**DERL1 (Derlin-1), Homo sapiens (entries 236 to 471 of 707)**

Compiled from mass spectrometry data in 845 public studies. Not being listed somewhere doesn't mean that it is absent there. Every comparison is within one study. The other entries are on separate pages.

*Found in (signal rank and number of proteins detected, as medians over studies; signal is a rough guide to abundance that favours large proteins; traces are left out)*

- SK-N-BE(2)-C cells	no. 2000 of 4700 (1 study)
- MDA-MB-231 cells	no. 2000 of 4900 (22 studies, middle half 1200 to 2400)
- Hs 578T cells	no. 2200 of 5800 (1 study)
- metastatic pancreatic ductal adenocarcinoma tumor	no. 2500 of 7000 (1 study)
- NCI-H1650 cells	no. 1700 of 3300 (1 study)
- platelets	no. 1800 of 3500 (3 studies, 1400 to 1900)
- K562 cells	no. 2500 of 7100 (11 studies, middle half 1700 to 3200)
- HCT116 cells	no. 2300 of 6000 (23 studies, middle half 1600 to 3200)
- skeletal muscle myotubes	no. 1700 of 3400 (2 studies, 1600 to 1900)
- mesenchymal stem cells	no. 1700 of 3300 (3 studies, 750 to 1800)
- JSQ-3 cells	no. 1700 of 3300 (1 study)
- NCI-H1975 cells	no. 2200 of 5500 (2 studies, 2100 to 2400)
- A673 cells	no. 2300 of 5900 (2 studies, 1700 to 3000)
- gastric cancer cell lines	no. 2600 of 7500 (1 study)
- RD cells (Homo sapiens with Enterovirus A71)	no. 1600 of 2600 (1 study)
- HBLAK cells	no. 1500 of 2400 (1 study)
- T-REx-293 cells	no. 2600 of 7100 (2 studies, 1900 to 3200)
- pancreatic tumor	no. 2200 of 5100 (2 studies, 1800 to 2600)
- colon	no. 2100 of 4800 (3 studies, 1200 to 2200)
- H1975 cells	no. 1700 of 3000 (1 study)
- iPS cells	no. 2600 of 7100 (2 studies, 2300 to 2900)
- ChiPS4 cells	no. 1900 of 3900 (1 study)
- SUM159PT cells	no. 2300 of 5500 (3 studies, 2300 to 2900)
- CHLA-266 cells	no. 1600 of 2700 (1 study)
- Huh7 cells (Homo sapiens with Severe acute respiratory syndrome coronavirus 2)	no. 2700 of 7600 (1 study)
- leukemic stem/progenitor cells	no. 2800 of 7800 (1 study)
- HT-1080 cells	no. 2200 of 5000 (5 studies, 1700 to 3300)
- peripheral blood AML blasts	no. 2300 of 5500 (1 study)
- ovarian tumor	no. 2700 of 7300 (3 studies, 2100 to 3600)
- keratinocytes	no. 2000 of 4100 (4 studies, 1900 to 2700)
- olfactory mucosa	no. 1800 of 3300 (1 study)
- HepaRG cells	no. 1500 of 2400 (1 study)
- WaGa cells (Homo sapiens with Merkel cell polyomavirus)	no. 2000 of 4200 (1 study)
- intracellular in epithelial cells (Pseudomonas aeruginosa with Homo sapiens)	no. 2100 of 4200 (1 study)
- pancreatic cancer cells	no. 2500 of 6300 (3 studies, 1500 to 3100)
- OVCAR-8 cells	no. 2500 of 6000 (3 studies, 1000 to 4200)
- HMEC-1 cells	no. 1800 of 3300 (1 study)
- A549-ACE2 cells	no. 2500 of 6000 (2 studies, 1900 to 3100)
- HAP1 cells	no. 2700 of 7200 (8 studies, middle half 2300 to 3300)
- LX-2 cells	no. 2700 of 7300 (2 studies, 2100 to 3300)
- HepG2 cells	no. 2600 of 6700 (17 studies, middle half 1500 to 3100)
- skin fibroblasts	no. 2100 of 4500 (5 studies, 920 to 4500)
- T24 cells	no. 2800 of 7700 (2 studies, 1800 to 3900)
- heart	no. 2100 of 4300 (2 studies, 1900 to 2300)
- neural progenitor cells	no. 2600 of 6500 (2 studies)
- A549-ACE2 cells (Homo sapiens with Severe acute respiratory syndrome coronavirus 2)	no. 2500 of 6000 (2 studies, 2000 to 3000)
- KG-1 cells	no. 2500 of 6000 (1 study)
- AML cells	no. 2500 of 6000 (3 studies, 2400 to 3700)
- SH-SY5Y cells	no. 2800 of 7500 (10 studies, middle half 1700 to 4000)
- BT-474 cells	no. 2900 of 8000 (2 studies, 1700 to 4100)
- astrocytes	no. 2200 of 4800 (2 studies, 1300 to 3200)
- oral squamous cell carcinoma	no. 2200 of 4600 (1 study)
- THP-1 macrophages	no. 2300 of 4900 (5 studies, 1500 to 2500)
- podocytes	no. 1600 of 2400 (1 study)
- LS174T cells	no. 2600 of 6000 (1 study)
- LGG275 astrocytoma cells	no. 2400 of 5300 (1 study)
- enteroids	no. 2600 of 6300 (1 study)
- SK-N-BE(2) cells (Homo sapiens with Human alphaherpesvirus 3)	no. 2500 of 5600 (1 study)
- SUP-T1 cells	no. 1900 of 3100 (1 study)
- KG-1a cells	no. 2600 of 6000 (1 study)
- hepatocyte spheroids	no. 1900 of 3100 (2 studies, 1700 to 2000)
- neurons	no. 2500 of 5800 (1 study)
- lung tumor	no. 2400 of 5100 (4 studies, 1200 to 4200)
- heart left ventricle	no. 2800 of 6800 (2 studies, 2000 to 3500)
- cytotrophoblast progenitor cells	no. 1800 of 2900 (1 study)
- breast cell lines	no. 1600 of 2300 (1 study)
- bone marrow stromal stem cells	no. 2100 of 3700 (1 study)
- SW620 cells	no. 2800 of 6700 (2 studies, 2400 to 3100)
- white matter	no. 2800 of 6900 (1 study)
- 293T cells (Homo sapiens with Severe acute respiratory syndrome coronavirus 2)	no. 3000 of 7600 (1 study)
- coronary artery endothelial cells	no. 2400 of 4800 (1 study)
- ECRF24 cells	no. 2000 of 3300 (1 study)
- left ventricle	no. 2700 of 6200 (3 studies, 2600 to 3100)
- HEL92.1.7 cells	no. 2600 of 5800 (1 study)
- monocytes	no. 1800 of 2800 (1 study)
- 293T cells	no. 3000 of 7600 (1 study)
- olfactory neuroepithelial cells	no. 1900 of 2900 (1 study)
- lung	no. 3000 of 7300 (4 studies, 2800 to 3100)
- LS180 cells	no. 3600 of 11000 (1 study)
- iPSC-derived cortical neurons	no. 2600 of 5500 (2 studies, 2300 to 2800)
- SK-MEL-147 cells	no. 3100 of 8000 (1 study)
- monocytes (Homo sapiens with Zika virus)	no. 1800 of 2800 (1 study)
- sperm	no. 2300 of 4500 (4 studies, 910 to 2700)
- ERα-CALUX cells	no. 2400 of 4700 (1 study)
- blood neutrophils	no. 2200 of 4000 (6 studies, 860 to 2600)
- regulatory T cells	no. 1900 of 3100 (1 study)
- proximal tubular epithelial cells	no. 2800 of 6400 (1 study)
- bladder cancer cell lines	no. 2400 of 4900 (1 study)
- iPSC-derived cardioids	no. 2400 of 4600 (1 study)
- cerebral organoids	no. 2900 of 6800 (3 studies, 2800 to 5400)
- kidney cortex	no. 2100 of 3600 (2 studies, 650 to 3600)
- colorectal tumor	no. 2800 of 6100 (3 studies, 2000 to 3100)
- skin	no. 2400 of 4400 (2 studies, 2100 to 2600)
- kidney	no. 2600 of 5200 (2 studies, 2100 to 3000)
- occipital artery	no. 2300 of 4200 (1 study)
- PC-3 and PC-3M cells	no. 1800 of 2600 (1 study)
- SCC61 cells	no. 2100 of 3300 (1 study)
- WM239A cells	no. 3000 of 7200 (1 study)
- SKM-1 cells	no. 2800 of 6000 (1 study)
- SK-MEL-28 cells	no. 3700 of 11000 (1 study)
- tumor pericytes	no. 2700 of 5600 (1 study)
- HPNE cells	no. 2600 of 4900 (1 study)
- urothelial tumor cells	no. 2200 of 3700 (1 study)
- A375 cells	no. 2800 of 6000 (10 studies, middle half 1600 to 3300)
- temporal cortex	no. 2700 of 5300 (1 study)
- bronchial epithelial cells	no. 2700 of 5500 (1 study)
- pancreatic stellate cells	no. 2400 of 4200 (1 study)
- double-positive cells	no. 2800 of 5800 (1 study)
- hepatocyte-like cells	no. 2100 of 3300 (1 study)
- peripheral blood leukemia cells	no. 2800 of 5600 (3 studies, 2400 to 3100)
- RKO cells	no. 2900 of 5900 (7 studies, 1600 to 3900)
- H226 cells	no. 2100 of 3100 (1 study)
- Ewing sarcoma xenograft tumors (Homo sapiens with Mus musculus)	no. 2800 of 5600 (1 study)
- intermediate monocytes	no. 2400 of 4100 (1 study)
- SD-1 cells	no. 2900 of 5700 (1 study)
- synovial fibroblasts	no. 2900 of 6000 (1 study)
- 1321N1 cells	no. 4000 of 11000 (1 study)
- VCaP cells	no. 3000 of 6300 (2 studies, 2300 to 3700)
- TT cells	no. 3400 of 8100 (1 study)
- NT2-D1 cells	no. 2600 of 4800 (1 study)
- anterior lens capsule	no. 2800 of 5500 (1 study)
- HPB-ALL cells	no. 2200 of 3200 (1 study)
- neuroblastoma cells	no. 2400 of 3800 (1 study)
- UT-7 cells	no. 2900 of 5900 (1 study)
- RCC4 cells	no. 3100 of 6300 (1 study)
- LOUCY cells	no. 2300 of 3600 (1 study)
- Caco-2 cells (Homo sapiens with Severe acute respiratory syndrome coronavirus 2)	no. 3100 of 6300 (2 studies, 3000 to 3100)
- bronchial epithelial cells (Homo sapiens with Severe acute respiratory syndrome coronavirus 2)	no. 2800 of 5400 (1 study)
- Caco-2 cells	no. 3100 of 6300 (2 studies)
- JJN-3 cells	no. 3600 of 8400 (1 study)
- Capan-2 cells	no. 2700 of 4900 (1 study)
- mobilized peripheral blood CD34+ cells	no. 3500 of 8300 (1 study)
- pelvis	no. 2900 of 5400 (1 study)
- telencephalic organoids	no. 3000 of 5900 (1 study)
- bone marrow mesenchymal stem cells	no. 2900 of 5500 (2 studies, 2100 to 3700)
- HEK293 Flp-In cells	no. 3600 of 8400 (1 study)
- cardiac organoids	no. 2900 of 5200 (2 studies, 1900 to 3900)
- brain	no. 3000 of 5500 (2 studies, 2600 to 3300)
- K029A cells	no. 3200 of 6300 (1 study)
- exocrine pancreas parenchyma	no. 3100 of 5900 (1 study)
- bronchial epithelial cells (Homo sapiens with Severe acute respiratory syndrome-related coronavirus)	no. 2900 of 5400 (1 study)
- neutrophils	no. 2800 of 5000 (1 study)
- thoracic aorta	no. 3300 of 6800 (1 study)
- iPSC-derived cardiac cells	no. 3300 of 6800 (1 study)
- colon mucosa	no. 2800 of 4900 (1 study)
- A549 cells (Homo sapiens with Human adenovirus C serotype 5)	no. 3000 of 5600 (1 study)
- HCCLM3 cells	no. 3100 of 5800 (1 study)
- peripheral blood mononuclear cells	no. 3100 of 5900 (2 studies, 3100 to 3200)
- Ishikawa cells	no. 3000 of 5400 (2 studies, 1900 to 4100)
- AML blasts	no. 3100 of 5800 (2 studies, 2800 to 3400)
- melanoma	no. 3500 of 7300 (3 studies, 2300 to 3600)
- BT-20 cells	no. 3200 of 6000 (2 studies, 1100 to 5400)
- PeTa cells	no. 2500 of 3700 (1 study)
- MM6 cells	no. 3200 of 5900 (1 study)
- SET-2 cells	no. 3200 of 5900 (1 study)
- SW480 cells	no. 3500 of 6900 (5 studies, 2000 to 3900)
- kidney organoids	no. 2700 of 4200 (1 study)
- SCaBER cells	no. 3100 of 5400 (1 study)
- intestinal epithelial cell monolayers	no. 3100 of 5500 (1 study)
- KMS-34 cells	no. 2900 of 4700 (1 study)
- testis	no. 3200 of 5700 (1 study)
- MIA PaCa-2 cells	no. 3300 of 6000 (4 studies, 2900 to 3600)
- blastocyst	no. 3200 of 5800 (1 study)
- OCI-AML2 cells	no. 3300 of 6100 (1 study)
- temporal artery	no. 2800 of 4200 (1 study)
- cortical organoids	no. 3300 of 6100 (1 study)
- pleura	no. 3200 of 5500 (1 study)
- OCI-AML3 cells	no. 2800 of 4300 (3 studies, 2000 to 3500)
- osteosarcoma cells	no. 3600 of 7100 (1 study)
- NCI-H929 cells	no. 4000 of 8500 (1 study)
- GAMG cells	no. 3600 of 7000 (2 studies, 2800 to 4400)
- osteoblasts	no. 3700 of 7100 (1 study)
- myocardium	no. 3400 of 6000 (1 study)
- MCF7 and T47D cells	no. 3700 of 7400 (1 study)
- KM12L4a cells	no. 3300 of 5600 (1 study)
- HUVEC-CS cells	no. 3400 of 5900 (1 study)
- acute myeloid leukemia cells	no. 2900 of 4300 (1 study)
- HPAC cells	no. 3400 of 6100 (1 study)
- BJ-5ta cells	no. 3500 of 6400 (1 study)
- BT-549 cells	no. 3300 of 5400 (2 studies, 1500 to 5000)
- TIG-3 cells	no. 3600 of 6700 (1 study)
- ME-1 cells	no. 3400 of 5800 (1 study)
- CA1 region of hippocampus	no. 3300 of 5300 (1 study)
- brain organoids (Homo sapiens with Oropouche virus)	no. 3300 of 5200 (1 study)
- OECM-1 cells	no. 3700 of 6700 (1 study)
- Mono-Mac-6 cells	no. 3500 of 6000 (1 study)
- dermal lymphatic endothelial cells	no. 3100 of 4600 (1 study)
- Huh7 cells (Homo sapiens with MERS coronavirus)	no. 3800 of 6900 (1 study)
- RS4;11 cells	no. 3500 of 5800 (1 study)
- LM2 cells	no. 3900 of 7100 (1 study)
- EOL-1 cells	no. 3500 of 5900 (1 study)
- breast	no. 3700 of 6600 (2 studies)
- A-498 cells	no. 3400 of 5300 (2 studies, 1600 to 5100)
- aortic smooth muscle cells	no. 3300 of 5300 (1 study)
- SIG-M5 cells	no. 3500 of 5800 (1 study)
- OCI-AML5 cells	no. 3500 of 5900 (1 study)
- A549-hACE2 cells	no. 3800 of 6700 (1 study)
- pancreatic stroma	no. 3400 of 5300 (1 study)
- tumor	no. 3700 of 6200 (1 study)
- SU.86.86 cells	no. 4200 of 7900 (1 study)
- OCI-Ly1 cells	no. 4200 of 7900 (1 study)
- vertebra	no. 3500 of 5700 (1 study)
- A549-hACE2 cells (Homo sapiens with Severe acute respiratory syndrome coronavirus 2)	no. 3900 of 6700 (1 study)
- AMO-1 cells	no. 3400 of 5300 (1 study)
- astrocytes (Homo sapiens with Human immunodeficiency virus 1 with Severe acute respiratory syndrome coronavirus 2)	no. 3500 of 5600 (1 study)
- hippocampus	no. 3500 of 5300 (1 study)
- Kasumi-1 cells	no. 3700 of 5900 (1 study)
- astrocytes (Homo sapiens with Severe acute respiratory syndrome coronavirus 2)	no. 3600 of 5600 (1 study)
- MDA-MB-468 cells	no. 3900 of 6700 (3 studies, 2100 to 4300)
- vertebra bone marrow	no. 3500 of 5400 (1 study)
- liver metastasis	no. 4000 of 7000 (1 study)
- PL-21 cells	no. 3700 of 5700 (1 study)
- ML-2 cells	no. 3700 of 5800 (1 study)
- U-937 cells	no. 4000 of 6500 (2 studies, 3300 to 4600)
- HL-60 cells	no. 3700 of 5700 (3 studies, 2400 to 3800)
- stem cell-derived cerebral organoids	no. 3700 of 5600 (1 study)
- skull	no. 3500 of 5100 (1 study)
- naive T cells	no. 3700 of 5400 (1 study)
- giant cell tumor of bone cells	no. 4200 of 7000 (1 study)
- pericytes	no. 4000 of 6500 (1 study)
- Huh7 cells (Homo sapiens with SARS coronavirus)	no. 4000 of 6500 (1 study)
- pericytes (Homo sapiens with Severe acute respiratory syndrome coronavirus 2)	no. 4100 of 6500 (1 study)
- kidney tubular epithelial cells	no. 4900 of 9200 (1 study)
- iPSC-derived neural cells	no. 4700 of 8300 (1 study)
- soleus muscle	no. 3900 of 5800 (1 study)
- PLB-985 cells	no. 4000 of 5900 (1 study)
- memory T cells	no. 3800 of 5500 (1 study)
- pericytes (Homo sapiens with Human immunodeficiency virus 1 with Severe acute respiratory syndrome coronavirus 2)	no. 4200 of 6500 (1 study)
- LNCaP AI cells	no. 4300 of 6700 (1 study)
- KYSE-270 cells	no. 4800 of 8300 (1 study)
- Hep3B2.1-7 cells	no. 4300 of 6600 (1 study)
- VL-17A cells	no. 4100 of 6100 (1 study)
- organotypic epidermis	no. 4300 of 6700 (1 study)
- MEL202 R625G-DEG cells	no. 4800 of 7900 (1 study)
- synovial membrane	no. 4500 of 7000 (1 study)
- lentoid bodies	no. 5000 of 8700 (1 study)